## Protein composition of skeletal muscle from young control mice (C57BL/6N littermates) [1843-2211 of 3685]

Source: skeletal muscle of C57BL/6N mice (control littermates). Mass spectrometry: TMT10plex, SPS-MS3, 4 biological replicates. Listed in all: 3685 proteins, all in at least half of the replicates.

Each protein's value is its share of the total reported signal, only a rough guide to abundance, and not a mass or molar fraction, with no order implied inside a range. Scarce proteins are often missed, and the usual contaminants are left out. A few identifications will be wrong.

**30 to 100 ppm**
Acan; Acap2; Afg1l; Afm; Aga; Agk; Akr1e2; Apip; Araf; Arf1/Arf3/Arf2; Arhgef7; Atp5mk; Atp6v1g1; Atp6v1h; Bag2; Bcas2; Bnip1; Bod1.
Bola2; C1qbp; Cggbp1; Chkb; Clip2; Cma1; Col5a1; Copg2; Cradd; Csrp1; Ctsz; Cux1; Dguok; Dnajb12; Dpt; Dync1li2; Dynlrb1; Eef1e1.
Emc8; Epdr1; Epn2; Fadd; Fgf1; Gmppa; Gnas; Gpd1l; Hdgfl3; Hemgn; Irgq; Jcad; Kpna3; Lamtor3; Ldhd; Lgalsl; Lig3; Lsm7.
Lztfl1; Map1a; Map1s; Mmaa; Mrc1; Mrpl4; Mrps35; Mtch2; Mtif2; Myl10; Myof; Naalad2; Ngly1; Nop16; Npc2; Nptn; Nup54; Oxsm.
P33monox; Parp3; Pdcd2; Pea15; Phlda3; Polr2f; Ppih; Ppp1r27; Ppp2r5d; Prpf4; Rbm28; Rdh13; Rexo2; Rpa1; Rplp1; Sacm1l; Sars2; Slc41a3.
Smarce1; Smim20; Sqstm1; Tamm41; Timm13; Tpd52l1; Tpp1; Trim16; Ube2d1; Vamp3; Vps25; Wasf2; Ythdf3; Znf207.

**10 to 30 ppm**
Aarsd1; Actr1a; Ado; Afg2a; Agfg1; Agrn; Agt; Ahsp; Akt1; Ap1m1; Arhgap10; Arhgef2; Armt1; Asah1; Asb2; Atp5mj; Aurkaip1; AW551984; Bcl2l13; Bnip3; Brd4; Bub3; Cad; Calcoco1; Camk2a; Camp; Camsap1; Cbr3; Cc2d1a; Ccdc12.
Ccdc51; Cd44; Cdc34; Cdc73; Cdh5; Cdk5; Celf1; Chmp7; Cilp; Cisd2; Clcn1; Cmas; Coasy; Col18a1; Col5a3; Commd1; Cops6; Cpeb4; Csnk1a1; Cuta; Cyb5b; Cyrib; Czib; Dhrs11; Dhx29; Dhx30; Dis3; Dnajc15; Dnm3; Dnmt1.
Dnmt3a; Dnph1; Dock2; Dpysl5; Ears2; Eif2b1; Enah; Epb41l1; Erg; Esam; Fem1aa/Fem1al; Fen1; Fsd2; Gadd45gip1; Gatad2b; Gclm; Gipc1; Glrx2; Gls; Gmppb; Gnai2; Gnb1; Gnl3; Grb10; Grcc10; Grn; Gsr; Gtf2f1; H2-D1/H2-L; Hccs.
Hdhd5; Hexim1; Hint3; Hnrnph2; Homer2; Hprt1; Htatsf1; Iba57; Igkc; Ilkap; Irf2bp2; Isca2; Isoc2a; Itgav; Itgb1bp2; Itih5; Klkb1; Kpna6; Kyat1; L2hgdh; Lamtor2; Larp4; Lbr; Lclat1; Lcn2; Lipe; Lrrc20; Lsm14a; Lsm5; Mad1l1.
Map4k5; Marf1; Mbnl1; Mcm5; Mcm7; Mfap5; Mgp; Mlec; Mlf2; Mob4; Mocs3; Mri1; Mrpl18; Mrpl45; Mrps16; Mvb12a; Myg1; Myl9; Ncbp2; Nceh1; Ncln; Ndufaf5; Nhlrc2; Nifk; Nit1; Nop10; Nosip; Nt5c3b; Nup205; Nup214.
Nup35; Nup62; Ogfr; Opa3; Osbpl9; Otud6b; P3h1; Parvb; Pbrm1; Pde4dip; Pgm2l1; Phf5a; Pkn2; Plcb4; Plcd1; Plcl1; Plekho2; Plgrkt; Pnpla8; Ppil1; Ppp6c; Pptc7; Prcc; Prmt1; Ptrhd1; Pvr; Pxdn; Pym1; Uncharacterized protein C1orf198 homolog (Q8C3W1); QNG1.
Rab1b; Rab3a; Rab5a; Rabgap1; Rabif; Rae1; Rap1a; Rbbp4; Rbfox2; Rbm17; Rhog; Rhot2; Rnase4; Rnf181; Rps6ka5; Rps6kb1; Rrm1; RtcA; Rtn2; Samd4a; Sec24d; Sf3b3; Sh3d19; Sh3kbp1; Sirt2; Skic2; Slain2; Smarcc1; Smu1; Snrpe.
Sntb2; Sod3; Specc1l; Ssc5d; Stk3; Stmn2; Stom; Sugp2; Supt6h; Surf6; Taf7; Tapt1; Tatdn1; Tbc1d17; Tdrd3; Tiprl; Tma7; Tmem214; Tmem65; Tmx3; Tnik; Tnpo1; Tnrc6b; Tollip; Tomm22; Tomm5; Tor1aip1; Tra2a; Trmt10c; Ttc1.
Tubb6; Tubg1/Tubg2; Uap1l1; Ube2b; Ube4a; Ubfd1; Ubqln4; Umps; Uqcc2; Usp10; Usp19; Usp6nl; Uvrag; Vcan; Vps26b; Vps45; Wdr37; Wwp1; Xpo1; Xrcc5; Xrn1; Ykt6; Zc3h4; Znf22; Zpr1.